== ATP6V0D1 V-type proton ATPase subunit d 1, Homo sapiens (entries 1 to 260 of 1041) ==

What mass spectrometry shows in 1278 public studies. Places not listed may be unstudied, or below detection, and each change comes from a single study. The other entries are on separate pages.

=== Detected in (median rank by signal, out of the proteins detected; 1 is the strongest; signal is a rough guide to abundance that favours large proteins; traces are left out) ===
temporal cortex [#67 of 4800 (2 studies, 42 to 92)]
pheochromocytoma cells [#160 of 3600 (1 study)]
cerebral cortex [#190 of 5500 (5 studies, 170 to 1700)]
middle temporal gyrus [#200 of 3200 (1 study)]
macrophages [#210 of 3600 (2 studies, 57 to 370)]
parietal cortex [#220 of 3700 (1 study)]
dentate gyrus [#260 of 4900 (1 study)]
amygdala [#150 of 1700 (1 study)]
temporal lobe [#240 of 3800 (1 study)]
entorhinal cortex [#280 of 4800 (1 study)]
sensorimotor cortex [#250 of 3200 (1 study)]
CA1 region of hippocampus [#330 of 5300 (1 study)]
brain [#300 of 4300 (6 studies, 190 to 1000)]
circulating osteoprogenitor cells [#260 of 2900 (1 study)]
iPSC-derived macrophages [#350 of 4500 (4 studies, 180 to 460)]
premotor cortex [#320 of 3700 (1 study)]
occipital cortex [#330 of 3800 (1 study)]
perirhinal cortex [#370 of 4900 (1 study)]
substantia nigra [#320 of 3200 (4 studies, 260 to 550)]
cerebellum [#340 of 3700 (5 studies, 170 to 680)]
iPSC-derived microglia [#400 of 4800 (4 studies, 240 to 650)]
cardiac endothelial cells [#540 of 8400 (1 study)]
tumor-associated macrophages [#410 of 4700 (2 studies, 300 to 520)]
hippocampus [#390 of 4100 (4 studies, 180 to 510)]
blood outgrowth endothelial cells [#550 of 8300 (1 study)]
kidney endothelial cells [#560 of 8500 (1 study)]
lung endothelial cells [#570 of 8500 (1 study)]
dorsolateral prefrontal cortex [#330 of 2800 (1 study)]
cerebellar cortex [#250 of 1500 (1 study)]
iris [#340 of 2800 (1 study)]
iPSC-derived dopaminergic neurons [#620 of 8800 (1 study)]
liver endothelial cells [#600 of 8400 (1 study)]
hepatic stellate cells [#540 of 6400 (1 study)]
valve interstitial cells [#580 of 7600 (1 study)]
brain endothelial cells [#630 of 8500 (1 study)]
frontal cortex [#430 of 3500 (6 studies, 240 to 540)]
monocyte-derived macrophages [#450 of 3900 (10 studies, middle half 280 to 480)]
myospheres [#380 of 2500 (1 study)]
gastric tumor tissue [#300 of 1500 (1 study)]
induced neurons [#630 of 5900 (5 studies, 540 to 1100)]
proximal tubular epithelial cells [#660 of 6400 (1 study)]
prefrontal cortex [#340 of 1600 (3 studies, 140 to 1100)]
differentiated neural progenitor cells [#660 of 5900 (1 study)]
microglia [#740 of 7200 (1 study)]
RCC4 cells [#690 of 6300 (1 study)]
Merkel cell carcinoma xenograft tumor (Homo sapiens with Mus musculus) [#900 of 11000 (1 study)]
paraganglioma [#540 of 3500 (1 study)]
blood neutrophils [#540 of 3500 (10 studies, middle half 370 to 930)]
cholangiocytes [#800 of 7500 (1 study)]
limbal epithelial stem cells [#590 of 4100 (1 study)]
iPSC-derived midbrain dopaminergic neurons [#760 of 6800 (2 studies, 180 to 1300)]
MFM223 and MDA-MB-231 cells [#780 of 6900 (1 study)]
lung adenocarcinoma cells [#710 of 5600 (3 studies, 500 to 930)]
kidney tubules [#670 of 5000 (1 study)]
endothelial colony forming cells [#870 of 8300 (1 study)]
olfactory bulb [#530 of 3000 (2 studies, 330 to 730)]
monocytes (Homo sapiens with Zika virus) [#510 of 2800 (1 study)]
temporal artery [#630 of 4200 (1 study)]
QBI-293 cells [#820 of 7000 (1 study)]
organotypic epidermis [#810 of 6700 (1 study)]
Flp-In 293 cells [#890 of 7700 (1 study)]
OV231 cells [#870 of 7200 (1 study)]
gingival crevicular fluid (Homo sapiens with microbial community) [#510 of 2500 (1 study)]
dermal microvascular endothelial cells [#870 of 6700 (2 studies, 830 to 920)]
occipital artery [#700 of 4200 (1 study)]
motor cortex [#600 of 3000 (1 study)]
bile duct [#740 of 4600 (1 study)]
EA.hy926 cells [#960 of 7900 (2 studies, 480 to 1400)]
MAST109 cells [#1000 of 8700 (1 study)]
white matter [#540 of 2500 (4 studies, 270 to 930)]
neutrophils [#610 of 3100 (4 studies, 450 to 770)]
NB1 cells [#1000 of 8300 (2 studies, 890 to 1100)]
placenta barrier model [#930 of 7000 (1 study)]
IMR-90 cells [#960 of 7500 (1 study)]
Calu-3 cells [#960 of 7400 (2 studies, 860 to 1100)]
brainstem [#710 of 4000 (1 study)]
monocyte-derived mature dendritic cells (Homo sapiens with Human alphaherpesvirus 2) [#700 of 3900 (1 study)]
iPSC-derived neurons [#940 of 6900 (5 studies, 350 to 5400)]
intervertebral disc (Homo sapiens with Mycobacterium tuberculosis) [#420 of 1400 (1 study)]
germinal vesicle oocytes [#890 of 6000 (1 study)]
SK-MEL-2 cells [#930 of 6600 (1 study)]
craniopharyngioma [#710 of 3600 (1 study)]
2-cell embryo [#920 of 6100 (1 study)]
WM239A cells [#1000 of 7200 (1 study)]
esophagus [#910 of 5800 (3 studies, 520 to 1700)]
pancreatic islets [#810 of 4700 (3 studies, 240 to 1500)]
Tig120 fibroblasts [#700 of 3500 (1 study)]
Mast97 cells [#1100 of 8700 (1 study)]
colon goblet cells [#990 of 6800 (1 study)]
patient-derived tumoroids [#980 of 6600 (1 study)]
thrombus [#580 of 2300 (1 study)]
medulloblastoma tumor [#1100 of 8300 (1 study)]
Purkinje cells [#710 of 3400 (1 study)]
red blood cells [#280 of 550 (1 study)]
OMM2.5 cells [#700 of 3400 (1 study)]
skin tumor [#990 of 6500 (1 study)]
coronary artery smooth muscle cells [#740 of 3600 (2 studies, 560 to 920)]
KCNR cells [#1200 of 8700 (1 study)]
osteoblasts [#1100 of 7100 (1 study)]
melanoma [#1100 of 7300 (3 studies, 1000 to 2000)]
neurons [#970 of 5800 (1 study)]
BEAS-2B cells [#920 of 5100 (2 studies, 700 to 1100)]
intestinal organoid monolayers (Homo sapiens with microbial community) [#1000 of 6300 (1 study)]
amniotic fluid cells [#670 of 2700 (1 study)]
blood [#750 of 3400 (1 study)]
OPM-2 cells [#1200 of 8100 (1 study)]
pluripotent stem cells [#970 of 5600 (1 study)]
MelJuSo cells [#1100 of 6700 (1 study)]
cardiac microtissue [#750 of 3300 (1 study)]
granulosa cells [#820 of 4000 (4 studies, 790 to 1200)]
aortic endothelial cells [#1000 of 6100 (2 studies, 610 to 1400)]
astrocytes (Homo sapiens with Severe acute respiratory syndrome coronavirus 2) [#980 of 5600 (1 study)]
vertebra [#990 of 5700 (1 study)]
carotid atherosclerotic plaque [#870 of 4400 (1 study)]
meninges [#660 of 2400 (1 study)]
aortic smooth muscle cells [#970 of 5300 (1 study)]
KM12SM cells [#1100 of 6700 (1 study)]
KM12C cells [#1100 of 6800 (1 study)]
monocyte-derived mature dendritic cells [#840 of 3900 (1 study)]
MCF7 and T47D cells [#1200 of 7400 (1 study)]
glioblastoma [#820 of 3600 (7 studies, 630 to 1600)]
HBLAK cells [#670 of 2400 (1 study)]
NCI-H660 cells [#1300 of 9500 (1 study)]
mature monocyte-derived dendritic cells [#850 of 3800 (1 study)]
3D bone model [#800 of 3300 (1 study)]
AGS cells [#1000 of 5300 (3 studies, 730 to 1100)]
iPSC-derived retinal pigment epithelium [#1200 of 7600 (1 study)]
double-positive cells [#1100 of 5800 (1 study)]
HUVEC [#1100 of 6300 (6 studies, 620 to 3300)]
iPSC-derived astrocytes [#1200 of 6800 (4 studies, 850 to 1900)]
retina [#900 of 4100 (2 studies, 720 to 1100)]
monocyte-derived mature dendritic cells (Homo sapiens with Human alphaherpesvirus 1) [#880 of 3900 (1 study)]
skin organoid epidermis [#1200 of 7100 (1 study)]
adipose-derived stem cells [#780 of 3100 (1 study)]
AML blasts [#1100 of 5800 (2 studies, 910 to 1200)]
peripheral blood AML blasts [#1000 of 5500 (1 study)]
pancreatic neuroendocrine neoplasm [#1200 of 7000 (1 study)]
mature monocyte-derived dendritic cells (Homo sapiens with human herpesvirus 2) [#880 of 3800 (1 study)]
astrocytes (Homo sapiens with Human immunodeficiency virus 1 with Severe acute respiratory syndrome coronavirus 2) [#1100 of 5600 (1 study)]
BJ-5ta cells [#1100 of 6400 (1 study)]
kidney [#790 of 3100 (8 studies, middle half 640 to 930)]
exocrine pancreas [#1100 of 5800 (2 studies, 980 to 1200)]
olfactory neuroepithelial cells [#780 of 2900 (1 study)]
bone marrow mesenchymal stromal cells [#1000 of 4800 (2 studies, 830 to 1200)]
astrocytes [#910 of 4000 (3 studies, 770 to 1400)]
THP-1 macrophages [#1000 of 4800 (9 studies, middle half 600 to 1100)]
JHOC-5 cells [#1200 of 6900 (2 studies, 850 to 1600)]
adrenal medulla [#720 of 2400 (1 study)]
retinal pigment epithelium [#1200 of 7100 (1 study)]
kidney tubulointerstitium [#1200 of 6800 (1 study)]
pelvis [#1100 of 5400 (1 study)]
sputum [#700 of 2200 (2 studies, 650 to 740)]
fibroblasts [#1200 of 6800 (5 studies, 720 to 3000)]
VM-Cub-1 cells [#730 of 2400 (1 study)]
mature monocyte-derived dendritic cells (Homo sapiens with human herpesvirus 1) [#920 of 3800 (1 study)]
pancreatic duct-like organoids [#1100 of 5200 (2 studies, 720 to 1400)]
LS1034 cells [#1300 of 7900 (1 study)]
BT12 cells [#730 of 2400 (1 study)]
N/TERT-1 keratinocytes [#1300 of 6900 (1 study)]
K029A cells [#1200 of 6600 (1 study)]
induced hepatocytes [#1200 of 5900 (1 study)]
dermal fibroblasts [#1100 of 5300 (10 studies, middle half 780 to 1600)]
prostate cancer cells [#1300 of 7100 (3 studies, 430 to 1600)]
CHLA-266 cells [#800 of 2700 (1 study)]
brain parenchyma [#370 of 570 (1 study)]
stratum corneum [#930 of 3500 (1 study)]
skeletal muscle myotubes [#920 of 3400 (2 studies, 900 to 930)]
endometrial stromal cells [#560 of 1300 (1 study)]
intestinal epithelial cell monolayers [#1200 of 5500 (1 study)]
EGI-1 cells [#1200 of 5800 (1 study)]
hESC-derived organoids [#1400 of 7200 (1 study)]
THP-1 macrophages (Homo sapiens with Vaccinia virus) [#1400 of 7200 (1 study)]
synovial fibroblasts [#1200 of 6000 (1 study)]
peripheral blood mononuclear cells [#1200 of 5900 (5 studies, 1000 to 2400)]
OVCAR-3 cells [#1500 of 8700 (2 studies, 1400 to 1600)]
differentiated neurons [#920 of 3200 (1 study)]
HFF-1 cells [#1100 of 4700 (4 studies, 890 to 1400)]
pericytes [#1300 of 6500 (1 study)]
midbrain organoids [#1100 of 4400 (2 studies, 630 to 1500)]
KM12 cells [#1200 of 5500 (2 studies, 1100 to 1400)]
MNT-1 cells [#1200 of 5800 (2 studies, 470 to 2000)]
urothelial tumor cells [#1000 of 3700 (1 study)]
peripheral blood leukemia cells [#1200 of 5600 (3 studies, 1200 to 1500)]
blood platelets [#840 of 2600 (4 studies, 650 to 1100)]
hTERT-BJ-5ta fibroblasts [#800 of 2300 (1 study)]
HEK293A cells [#1100 of 4400 (1 study)]
umbilical vein endothelial cells [#1200 of 5600 (4 studies, 1200 to 1900)]
decidua [#730 of 1900 (1 study)]
breast cell lines [#810 of 2300 (1 study)]
Ewing sarcoma cells [#1400 of 7300 (1 study)]
monocytes [#900 of 2900 (4 studies, 420 to 1900)]
esophageal epithelium [#840 of 2500 (1 study)]
epidermis of skin equivalent [#1000 of 3700 (1 study)]
iPSC-derived cardiomyocytes [#1300 of 6100 (6 studies, 1100 to 1900)]
low-density neutrophils [#960 of 3200 (1 study)]
HFF-1 cells (Homo sapiens with Human betaherpesvirus 5) [#1200 of 5100 (1 study)]
UPMD2 cells [#950 of 3200 (1 study)]
HEK293 Flp-In cells [#1600 of 8400 (1 study)]
medulloblastoma [#1500 of 7700 (2 studies, 1100 to 1900)]
aortic valve [#1000 of 3800 (1 study)]
iPSC-derived cardioids [#1100 of 4600 (1 study)]
OV81.2 cells [#1400 of 7200 (1 study)]
cortical neurons [#800 of 2200 (1 study)]
kidney tubular epithelial cells [#1700 of 9200 (1 study)]
telencephalic organoids [#1300 of 5900 (1 study)]
iPSC-derived cardiomyocyte differentiation culture [#1100 of 4400 (1 study)]
T24 cells [#1100 of 4400 (4 studies, 880 to 1700)]
cortical organoids [#1200 of 4900 (4 studies, 1100 to 1400)]
endothelial cells [#1100 of 4300 (1 study)]
LM3 cells [#1300 of 5300 (1 study)]
WaGa cells (Homo sapiens with Merkel cell polyomavirus) [#1100 of 4200 (1 study)]
intervertebral disc [#650 of 1400 (1 study)]
bone marrow mesenchymal progenitor cells [#1000 of 3500 (1 study)]
SK-MEL-28 cells [#1500 of 7000 (2 studies, 970 to 1900)]
Calu-3 cells (Homo sapiens with Severe acute respiratory syndrome coronavirus 2) [#1500 of 7400 (4 studies, 1100 to 2600)]
high-grade glioma [#1000 of 3500 (2 studies, 1000 to 1100)]
adrenal gland [#1400 of 6300 (3 studies, 620 to 1500)]
transplanted colon organoids [#1200 of 4700 (1 study)]
92-1 cells [#950 of 2900 (1 study)]
coronary artery endothelial cells [#1200 of 4700 (3 studies, 1000 to 1700)]
COR-L24 cells [#1600 of 8500 (1 study)]
LNCaP cells [#1200 of 5000 (8 studies, middle half 1100 to 1400)]
enteroids [#1400 of 6300 (1 study)]
cancer-associated fibroblasts [#1500 of 6700 (2 studies, 1300 to 1600)]
PEO1 cells [#1400 of 6300 (1 study)]
Flp-In T-REx 293 cells [#1600 of 8300 (1 study)]
NCI-H23 cells [#1300 of 5400 (2 studies, 1200 to 1500)]
GAMG cells [#1500 of 7000 (2 studies, 910 to 2100)]
OE19 cells [#1000 of 3200 (1 study)]
CaOV3 cells [#1300 of 5000 (1 study)]
oocytes [#790 of 1900 (1 study)]
HUVEC-CS cells [#1400 of 5900 (1 study)]
leukemic stem/progenitor cells [#1600 of 7800 (1 study)]
SNU-C5 cells (Homo sapiens with Escherichia coli) [#1700 of 9100 (1 study)]
SNU-C5 cells [#1600 of 8000 (1 study)]
Panc-1 cells [#1400 of 6200 (6 studies, 540 to 2000)]
lung tumor [#1300 of 4700 (5 studies, 780 to 1700)]
pelvis bone marrow [#1400 of 5500 (1 study)]
liver metastasis [#1500 of 7000 (1 study)]
PSN1 cells [#1700 of 8900 (1 study)]
AC16 cells [#1500 of 6500 (2 studies, 1100 to 1800)]
brown adipocytes [#1000 of 3100 (1 study)]
adipocytes [#1100 of 3700 (2 studies, 1100 to 1200)]
chorionic villi [#510 of 770 (1 study)]
22Rv1 cells [#1300 of 5200 (7 studies, 770 to 2000)]
LP-1 cells [#1700 of 8100 (1 study)]
glioblastoma tumor [#1000 of 3100 (1 study)]
breast tumor [#1200 of 4100 (7 studies, 370 to 1300)]
THP-1 cells (Homo sapiens with Mycobacterium marinum) [#1000 of 3100 (1 study)]
brain microvascular endothelial cells [#1300 of 4900 (5 studies, 770 to 1600)]
NUGC-4 cells [#900 of 2300 (1 study)]
nasal epithelium ALI culture [#1200 of 4300 (1 study)]
MKL-1 cells (Homo sapiens with Merkel cell polyomavirus) [#1200 of 3900 (1 study)]
IGROV1 cells [#1400 of 5200 (1 study)]
nasal epithelium ALI culture (Homo sapiens with Severe acute respiratory syndrome coronavirus 2) [#1200 of 4300 (1 study)]
cardiac fibroblasts [#1100 of 3200 (2 studies, 560 to 1600)]
iPSC-derived midbrain progenitor cells [#1500 of 6700 (1 study)]
gastric cancer cell lines [#1600 of 7500 (1 study)]
bronchial epithelial cells [#1400 of 5500 (1 study)]
RD cells [#1700 of 7700 (2 studies, 1200 to 2200)]